Pseudomonas putida PP_3370, Oxidoreductase, aldo/keto reductase family

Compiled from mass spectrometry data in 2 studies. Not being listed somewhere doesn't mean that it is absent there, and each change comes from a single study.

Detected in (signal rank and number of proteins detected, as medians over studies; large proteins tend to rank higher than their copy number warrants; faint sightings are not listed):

  cultured cells — no. 1300 of 2200 (1 study)

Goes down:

  acetate-evolved clone vs parental strain, both grown in 100 mM acetate [genome-reduced Pseudomonas putida KT2440 SEM1.4 cells grown on acetate minimal medium]: 3.3x (n=4)
  gacA E197K and fabB L77P double mutant vs parental strain, both grown in 100 mM acetate [genome-reduced Pseudomonas putida KT2440 SEM1.4 cells grown on acetate minimal medium]: 3.7x (n=4)